# ZC2HC1A – Zinc finger C2HC domain-containing protein 1A, Macaca mulatta [A0A1D5QH41]

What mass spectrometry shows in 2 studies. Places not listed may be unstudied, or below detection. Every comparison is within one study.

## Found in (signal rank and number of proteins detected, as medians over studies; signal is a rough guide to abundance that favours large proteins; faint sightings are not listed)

* frontal pole: rank 1800 of 6000 (1 study)
* hypothalamus: rank 1900 of 6100 (1 study)
* superior temporal gyrus: rank 2000 of 6000 (1 study)
* supramarginal gyrus: rank 2000 of 6200 (1 study)
* hippocampus: rank 2100 of 5800 (1 study)
* aortic arch: rank 2200 of 4800 (1 study)
* fallopian tube: rank 2900 of 6400 (1 study)
* carotid artery: rank 2700 of 4500 (1 study)
* uterus: rank 3200 of 4800 (1 study)

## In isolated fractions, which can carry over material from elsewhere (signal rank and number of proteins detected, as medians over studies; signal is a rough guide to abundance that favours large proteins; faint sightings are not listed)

* prefrontal cortex, heat-stable fraction: rank 300 of 1200 (1 study)